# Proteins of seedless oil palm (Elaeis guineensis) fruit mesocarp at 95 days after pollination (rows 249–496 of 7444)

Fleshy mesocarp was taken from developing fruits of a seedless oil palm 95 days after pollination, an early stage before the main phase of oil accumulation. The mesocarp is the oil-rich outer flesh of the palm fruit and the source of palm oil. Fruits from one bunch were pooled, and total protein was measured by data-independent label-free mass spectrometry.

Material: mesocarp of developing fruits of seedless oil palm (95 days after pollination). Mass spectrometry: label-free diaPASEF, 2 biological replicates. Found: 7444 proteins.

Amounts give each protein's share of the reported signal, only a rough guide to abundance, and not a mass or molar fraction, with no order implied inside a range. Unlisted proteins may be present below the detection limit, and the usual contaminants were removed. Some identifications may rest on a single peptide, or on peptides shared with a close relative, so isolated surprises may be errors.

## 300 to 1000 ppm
XP_010904662.1 uncharacterized oxidoreductase At1g06690, chloroplastic isoform X1 (ncbi_105032029); XP_010904710.1 proteasome subunit alpha type-3 isoform X1 (ncbi_105032066); XP_010905378.1 mitochondrial import inner membrane translocase subunit TIM10 (ncbi_105032596); XP_010905389.1 universal stress protein PHOS32 (ncbi_105032603); XP_010906035.1 40S ribosomal protein S15 (ncbi_105033079); XP_010906045.1 tubulin-folding cofactor A (ncbi_105033089); XP_010906831.1 ferritin-4, chloroplastic (ncbi_105033645); XP_010906895.1 40S ribosomal protein S17 (ncbi_105033698); XP_010906897.1 proteasome subunit alpha type-4 (ncbi_105033701); XP_010907068.1 uncharacterized protein LOC105033831 (ncbi_105033831); XP_010907135.1 acyl carrier protein 2, mitochondrial (ncbi_105033871); XP_010907209.1 elongation factor 1-gamma 2 (ncbi_105033921); XP_010907667.1 40S ribosomal protein S19 (ncbi_105034280); XP_010907826.1 40S ribosomal protein S4-3 (ncbi_105034384); XP_010907934.1 60S ribosomal protein L10a (ncbi_105034454); XP_010907961.1 methyl-CpG-binding domain-containing protein 11 (ncbi_105034477); XP_010907964.1 putative phosphatidylglycerol/phosphatidylinositol transfer protein DDB_G0282179 (ncbi_105034479); XP_010908000.1 ras-related protein RABC2a (ncbi_105034506); XP_010908105.1 tubulin beta-2 chain (ncbi_105034593); XP_010908197.1 uncharacterized protein At5g48480 (ncbi_105034656); XP_010908271.1 40S ribosomal protein S5 (ncbi_105034713); XP_019702716.1 dihydrolipoyllysine-residue succinyltransferase component of 2-oxoglutarate dehydrogenase complex 1, mitochondrial (ncbi_105034968); XP_010908756.1 14-3-3-like protein (ncbi_105035059); XP_010909145.1 probable membrane-associated 30 kDa protein, chloroplastic (ncbi_105035312); XP_010909320.1 thioredoxin-like protein CXXS1 (ncbi_105035455); XP_010909333.1 aspartic proteinase (ncbi_105035462).
XP_010909511.1 40S ribosomal protein S20-1 (ncbi_105035607); XP_010909644.1 germin-like protein 5-1 (ncbi_105035691); XP_010909897.1 ankyrin repeat domain-containing protein 2A isoform X1 (ncbi_105035881); XP_010909941.1 aminomethyltransferase, mitochondrial (ncbi_105035926); XP_010910298.1 oryzain gamma chain (ncbi_105036231); XP_010910722.1 auxin-binding protein ABP20 (ncbi_105036672); XP_010910872.1 tropinone reductase homolog At5g06060 (ncbi_105036843); XP_010910878.1 patellin-3 isoform X1 (ncbi_105036846); XP_010910904.2 subtilisin-like protease SBT1.7 (ncbi_105036879); XP_010911371.2 V-type proton ATPase catalytic subunit A (ncbi_105037397); XP_010911557.1 BURP domain-containing protein 6 (ncbi_105037616); XP_010911739.2 glyceraldehyde-3-phosphate dehydrogenase 2, cytosolic (ncbi_105037818); XP_010911931.1 60S ribosomal protein L28-2 (ncbi_105037979); XP_010911978.1 sm-like protein LSM3B isoform X1 (ncbi_105038012); XP_010912029.1 PI-PLC X domain-containing protein At5g67130 isoform X1 (ncbi_105038042); XP_010912120.3 probable glutathione peroxidase 2 (ncbi_105038124); XP_019703901.1 uncharacterized protein LOC105038223 (ncbi_105038223); XP_010912459.1 40S ribosomal protein S10-1 isoform X1 (ncbi_105038368); XP_029117722.1 beta-fructofuranosidase, insoluble isoenzyme 4-like (ncbi_105038442); XP_019703286.1 cytochrome b-c1 complex subunit 6 (ncbi_105038450); XP_019704194.1 2-alkenal reductase (NADP(+)-dependent) (ncbi_105038598); XP_010913086.1 ras GTPase-activating protein-binding protein 1 (ncbi_105038866); XP_010913236.1 ketol-acid reductoisomerase, chloroplastic (ncbi_105038981); XP_010913457.1 isocitrate dehydrogenase (ncbi_105039135); XP_010913576.1 aldehyde dehydrogenase family 2 member B7, mitochondrial (ncbi_105039198); XP_010913660.1 (DL)-glycerol-3-phosphatase 2 (ncbi_105039266).
XP_010913723.1 60S ribosomal protein L7-2 (ncbi_105039311); XP_010914166.1 aldehyde dehydrogenase family 2 member B7, mitochondrial (ncbi_105039648); XP_010914279.1 succinate-semialdehyde dehydrogenase, mitochondrial isoform X1 (ncbi_105039716); XP_010914695.1 dihydrolipoyl dehydrogenase 1, mitochondrial (ncbi_105040020); XP_010914799.1 enolase-phosphatase E1 (ncbi_105040115); XP_010914811.1 mitochondrial-processing peptidase subunit alpha (ncbi_105040121); XP_010914880.1 uncharacterized protein At2g34160 (ncbi_105040172); XP_010914901.1 NADH-cytochrome b5 reductase-like protein (ncbi_105040185); XP_010914929.1 GTP-binding nuclear protein Ran1B (ncbi_105040203); XP_010915175.1 aminopeptidase M1 (ncbi_105040383); XP_010915202.1 elongation factor 2 (ncbi_105040392); XP_010915249.1 eukaryotic initiation factor 4A-8 (ncbi_105040432); XP_010915357.1 NADP-dependent malic enzyme isoform X1 (ncbi_105040502); XP_010915407.1 lachrymatory-factor synthase (ncbi_105040541); XP_010915478.1 60S ribosomal protein L11 (ncbi_105040587); XP_010915505.1 peptide-N4-(N-acetyl-beta-glucosaminyl)asparagine amidase A (ncbi_105040609); XP_010915526.1 14-3-3-like protein D isoform X1 (ncbi_105040620); XP_010915650.1 uncharacterized protein LOC105040694 isoform X1 (ncbi_105040694); XP_010915988.1 eukaryotic translation initiation factor 1A (ncbi_105040929); XP_029119201.1 ubiquitin receptor RAD23c isoform X1 (ncbi_105041073); XP_010916473.1 60S ribosomal protein L26-2 (ncbi_105041276); XP_010916612.1 caltractin isoform X1 (ncbi_105041364); XP_010916758.1 ras-related protein Rab7 isoform X1 (ncbi_105041488); XP_010916995.1 co-chaperone protein p23-1 (ncbi_105041698); XP_010917225.1 oryzain gamma chain (ncbi_105041860); XP_010917497.1 phosphoglucomutase, cytoplasmic 2 (ncbi_105042097).
XP_010918084.1 ATP-dependent Clp protease proteolytic subunit 4, chloroplastic (ncbi_105042525); XP_010918091.1 60S ribosomal protein L13-1 (ncbi_105042532); XP_010918136.1 aconitate hydratase, cytoplasmic (ncbi_105042560); XP_010918304.1 small heat shock protein, chloroplastic (ncbi_105042707); XP_010918511.1 elicitor-responsive protein 3 (ncbi_105042864); NP_001290534.1 probable aquaporin PIP1-2 (ncbi_105042909); XP_010918836.1 chaperonin CPN60-2, mitochondrial (ncbi_105043119); XP_010919047.2 FAM10 family protein At4g22670 (ncbi_105043265); XP_010919741.1 GTP-binding protein YPTM2 (ncbi_105043753); XP_010919753.1 peptide methionine sulfoxide reductase A1 (ncbi_105043763); XP_010920025.1 6-phosphogluconate dehydrogenase, decarboxylating 1 (ncbi_105043966); XP_029120068.1 26S proteasome non-ATPase regulatory subunit 4 homolog isoform X1 (ncbi_105044059); XP_010920348.1 uncharacterized protein At4g13200, chloroplastic (ncbi_105044221); XP_010920410.1 23 kDa jasmonate-induced protein (ncbi_105044288); XP_010920467.1 adenosine kinase 2 (ncbi_105044315); XP_010920552.1 uncharacterized protein At5g02240 (ncbi_105044383); XP_010920809.1 ran-binding protein 1 homolog b (ncbi_105044573); XP_010921290.1 ricin B-like lectin R40G3 (ncbi_105044905); XP_010921387.1 nitrogen regulatory protein P-II homolog isoform X1 (ncbi_105044965); XP_010921619.1 sucrose synthase 4 (ncbi_105045149); XP_010921685.1 universal stress protein PHOS34 (ncbi_105045205); XP_010921717.1 superoxide dismutase (ncbi_105045220); XP_010922296.1 uncharacterized protein At2g37660, chloroplastic (ncbi_105045643); XP_010922352.1 uncharacterized protein OsI_027940 isoform X1 (ncbi_105045682); XP_010922348.1 60S ribosomal protein L36-3 (ncbi_105045683); XP_010922357.1 heat shock cognate 70 kDa protein 2 (ncbi_105045690).
XP_010922738.1 non-specific lipid-transfer protein 1 (ncbi_105045976); XP_010922778.1 ubiquitin-conjugating enzyme E2-17 kDa (ncbi_105046009); XP_010922792.1 V-type proton ATPase subunit E (ncbi_105046015); XP_010922826.1 2,3-bisphosphoglycerate-independent phosphoglycerate mutase (ncbi_105046041); XP_010922923.1 ADP-ribosylation factor 2 isoform X1 (ncbi_105046115); XP_010923218.2 uncharacterized protein At2g39795, mitochondrial (ncbi_105046352); XP_010923303.1 plasma membrane ATPase 3 (ncbi_105046422); XP_010923336.1 uncharacterized protein LOC105046445 (ncbi_105046445); XP_010923343.1 succinate--CoA ligase (ncbi_105046449); XP_010923369.1 uncharacterized protein LOC105046469 (ncbi_105046469); XP_010923506.1 60S ribosomal protein L4 (ncbi_105046577); XP_010923772.1 tubulin beta chain (ncbi_105046761); XP_010924024.3 universal stress protein PHOS32 (ncbi_105046969); XP_010924043.1 chlorophyll a-b binding protein CP29.2, chloroplastic (ncbi_105046981); XP_010924095.1 DNA damage-repair/toleration protein DRT102 (ncbi_105047020); XP_010924155.1 ATP synthase subunit beta, mitochondrial (ncbi_105047063); XP_010924455.1 mitochondrial-processing peptidase subunit alpha (ncbi_105047291); XP_010924473.1 syntaxin-71 isoform X1 (ncbi_105047300); XP_010924497.1 far upstream element-binding protein 1 (ncbi_105047317); XP_010924524.1 uncharacterized protein LOC105047333 isoform X2 (ncbi_105047333); XP_010924770.1 allene oxide cyclase, chloroplastic (ncbi_105047523); XP_010925008.1 V-type proton ATPase subunit B 2 isoform X1 (ncbi_105047670); XP_010925290.1 18.1 kDa class I heat shock protein (ncbi_105047872); XP_010925395.1 17.3 kDa class II heat shock protein (ncbi_105047941); XP_010925516.1 profilin (ncbi_105048025); XP_010925637.2 SCAR-like protein 2 (ncbi_105048129).
XP_010925645.3 14-3-3 protein 9 isoform X1 (ncbi_105048134); XP_010925743.1 50S ribosomal protein L12, chloroplastic (ncbi_105048206); XP_010925766.1 hydroquinone glucosyltransferase (ncbi_105048221); XP_010926082.1 fructose-bisphosphate aldolase 1, chloroplastic (ncbi_105048474); XP_010926112.1 phosphoglucomutase, cytoplasmic 2 (ncbi_105048493); NP_001306841.1 14-3-3-like protein (ncbi_105048516); XP_010926169.1 probable inactive linolenate hydroperoxide lyase (ncbi_105048539); ncbi_105048874; XP_010927181.1 proteasome subunit beta type-6 (ncbi_105049278); XP_010927200.1 60S acidic ribosomal protein P3 (ncbi_105049292); XP_010927707.1 ribulose-phosphate 3-epimerase, cytoplasmic isoform (ncbi_105049672); XP_010927719.1 60S ribosomal protein L17 (ncbi_105049681); XP_010927772.1 light-regulated protein, chloroplastic (ncbi_105049730); XP_010927853.1 cytochrome c isoform X1 (ncbi_105049793); XP_010928196.1 ubiquitin-conjugating enzyme E2-17 kDa isoform X1 (ncbi_105050038); XP_010928349.1 polyadenylate-binding protein 2 isoform X1 (ncbi_105050147); XP_010928487.1 60S ribosomal protein L31 (ncbi_105050239); XP_010928633.1 D-3-phosphoglycerate dehydrogenase 1, chloroplastic (ncbi_105050358); XP_010928688.1 probable NAD(P)H dehydrogenase (quinone) FQR1-like 1 (ncbi_105050389); XP_010929102.1 uncharacterized protein LOC105050689 (ncbi_105050689); XP_010929114.1 proteasome subunit beta type-3 (ncbi_105050696); XP_010929163.1 leucine aminopeptidase 1 (ncbi_105050732); XP_010929193.1 ubiquitin receptor RAD23b isoform X1 (ncbi_105050755); XP_010929319.1 prefoldin subunit 1 (ncbi_105050837); XP_010929516.1 calnexin homolog (ncbi_105050980); XP_010929610.2 dihydrolipoyllysine-residue succinyltransferase component of 2-oxoglutarate dehydrogenase complex 2, mitochondrial (ncbi_105051043).
XP_010929893.1 alpha-L-fucosidase 3 (ncbi_105051244); XP_010930274.1 cysteine synthase (ncbi_105051492); XP_010930276.1 60S ribosomal protein L5 (ncbi_105051494); XP_010930312.1 cytochrome B5 (ncbi_105051522); XP_010930319.1 2-dehydro-3-deoxyphosphooctonate aldolase (ncbi_105051528); XP_010930383.1 chlorophyll a-b binding protein CP26, chloroplastic (ncbi_105051572); XP_010930575.1 protein TIC 40, chloroplastic (ncbi_105051707); XP_010930654.1 SAL1 phosphatase (ncbi_105051760); XP_010930888.1 uncharacterized protein LOC105051936 (ncbi_105051936); XP_010930891.1 ubiquitin-fold modifier 1 (ncbi_105051939); XP_010931352.1 40S ribosomal protein S26-3 (ncbi_105052284); XP_010931520.1 acyl carrier protein 1, mitochondrial (ncbi_105052422); XP_010931733.1 probable protein disulfide-isomerase A6 (ncbi_105052579); XP_010931741.1 universal stress protein PHOS32 (ncbi_105052586); XP_010931758.1 calreticulin (ncbi_105052598); XP_010932064.1 grpE protein homolog 2, mitochondrial (ncbi_105052824); XP_010932091.1 aminoacylase-1 (ncbi_105052838); XP_010932178.1 40S ribosomal protein S15 (ncbi_105052896); XP_010932642.1 probable fructokinase-6, chloroplastic (ncbi_105053244); XP_010933003.1 protein BOLA4, chloroplastic/mitochondrial (ncbi_105053511); XP_010933166.1 putative ripening-related protein 2 (ncbi_105053618); XP_010933259.1 peptidyl-prolyl cis-trans isomerase CYP20-1 isoform X1 (ncbi_105053702); XP_010933404.1 6-phosphogluconate dehydrogenase, decarboxylating 1 (ncbi_105053810); XP_010933724.1 hsp70-Hsp90 organizing protein (ncbi_105054043); XP_019709302.1 heat shock 70 kDa protein, mitochondrial (ncbi_105054078); XP_010933801.1 mavicyanin (ncbi_105054092).
XP_010934044.1 40S ribosomal protein S17 (ncbi_105054256); XP_010934252.1 protein YLS3 (ncbi_105054444); XP_010934253.1 heterogeneous nuclear ribonucleoprotein 1 (ncbi_105054448); XP_010934289.1 succinate--CoA ligase (ncbi_105054469); XP_010934408.1 probable inactive purple acid phosphatase 29 (ncbi_105054572); XP_010934565.1 probable linoleate 9S-lipoxygenase 5 (ncbi_105054692); XP_010934668.1 probable calcium-binding protein CML7 (ncbi_105054776); XP_010934733.1 remorin (ncbi_105054828); XP_010935053.1 triosephosphate isomerase, chloroplastic (ncbi_105055051); XP_010935100.1 proteasome subunit alpha type-7 (ncbi_105055087); XP_010935327.1 11S globulin seed storage protein 2 (ncbi_105055254); XP_010935472.1 60S ribosomal protein L23A (ncbi_105055383); XP_010936221.2 cytochrome c oxidase subunit 6a, mitochondrial (ncbi_105055901); XP_010936368.1 nodulin-related protein 1 (ncbi_105056005); XP_010936526.1 LOW QUALITY PROTEIN: MFP1 attachment factor 1-like (ncbi_105056140); XP_010936919.1 RAN GTPase-activating protein 1 (ncbi_105056426); XP_010937293.1 20 kDa chaperonin, chloroplastic (ncbi_105056693); XP_010937316.1 probable nucleoredoxin 1-1 (ncbi_105056708); XP_010937324.1 proteasome subunit alpha type-6 (ncbi_105056714); XP_010937791.3 LOW QUALITY PROTEIN: beta-hexosaminidase 1 (ncbi_105057049); XP_010937813.1 40S ribosomal protein S26 (ncbi_105057069); XP_010937888.1 ran-binding protein 1 homolog b (ncbi_105057116); NP_001306843.1 UDP-arabinopyranose mutase 1 (ncbi_105057156); XP_010937955.1 macrophage migration inhibitory factor homolog (ncbi_105057162); XP_010938140.1 proteasome subunit beta type-2-B (ncbi_105057271); XP_010938368.1 LOW QUALITY PROTEIN: sucrose synthase 4 (ncbi_105057453).
XP_010938634.1 acyl carrier protein 2, mitochondrial isoform X1 (ncbi_105057660); XP_019710482.1 xylose isomerase isoform X2 (ncbi_105057722); XP_010938744.1 endo-1,3 (ncbi_105057753); XP_010938815.1 eukaryotic translation initiation factor 5A (ncbi_105057809); XP_010938891.1 peptide methionine sulfoxide reductase B3, chloroplastic (ncbi_105057869); XP_010938962.1 mitochondrial outer membrane protein porin 5 (ncbi_105057937); XP_010938988.1 40S ribosomal protein S3a (ncbi_105057951); XP_010939012.1 serine carboxypeptidase-like 17 isoform X1 (ncbi_105057967); XP_010939269.1 glucan endo-1,3-beta-glucosidase 7 (ncbi_105058145); XP_010939822.1 subtilisin-like protease SBT1.7 (ncbi_105058557); XP_010939838.1 uncharacterized protein At5g39570 (ncbi_105058573); XP_010940244.1 uncharacterized protein LOC105058883 (ncbi_105058883); XP_010940717.1 cytochrome c1-2, heme protein, mitochondrial (ncbi_105059182); XP_010940791.1 bark storage protein A isoform X1 (ncbi_105059258); XP_010940803.1 acyl-CoA-binding protein (ncbi_105059266); XP_010940856.1 uncharacterized protein LOC105059301 (ncbi_105059301); XP_010940975.1 proteasome subunit beta type-1 (ncbi_105059397); XP_010940992.1 60S ribosomal protein L8 (ncbi_105059409); XP_010941090.1 dihydrolipoyllysine-residue acetyltransferase component 2 of pyruvate dehydrogenase complex, mitochondrial (ncbi_105059487); XP_010941282.1 triosephosphate isomerase, chloroplastic (ncbi_105059611); XP_010941340.2 uncharacterized protein LOC105059658 (ncbi_105059658); XP_010941468.1 golgin subfamily A member 6-like protein 22 (ncbi_105059745); XP_010941506.1 stress-response A/B barrel domain-containing protein HS1 (ncbi_105059774); XP_029119179.1 uncharacterized protein LOC105060152 isoform X1 (ncbi_105060152); XP_010942060.1 putrescine hydroxycinnamoyltransferase 1 (ncbi_105060153); XP_010942133.1 26S proteasome regulatory subunit 6A homolog (ncbi_105060222).
XP_010942303.1 basic transcription factor 3 (ncbi_105060337); XP_010942328.1 calnexin homolog (ncbi_105060358); XP_010942369.1 alpha-mannosidase At3g26720 isoform X1 (ncbi_105060392); XP_010942476.1 probable prefoldin subunit 5 (ncbi_105060456); XP_010942530.1 protein DNA-DAMAGE INDUCIBLE 1 (ncbi_105060493); XP_029116438.1 elongation factor 1-delta 1 (ncbi_105060663); XP_010942794.2 mitochondrial outer membrane protein porin 5 (ncbi_105060689); XP_010943343.1 heat shock protein 90-5, chloroplastic (ncbi_105061087); XP_010943498.1 glutathione S-transferase F10 (ncbi_105061212); XP_010943604.1 isopentenyl-diphosphate Delta-isomerase I (ncbi_105061297); XP_010943770.1 uncharacterized protein LOC105061429 (ncbi_105061429); XP_019702069.1 cytochrome b-c1 complex subunit 9 (ncbi_109504955); XP_019708333.1 uncharacterized protein LOC109506262 (ncbi_109506262); YP_006073099.1 photosystem II protein D2 (ncbi_12079388).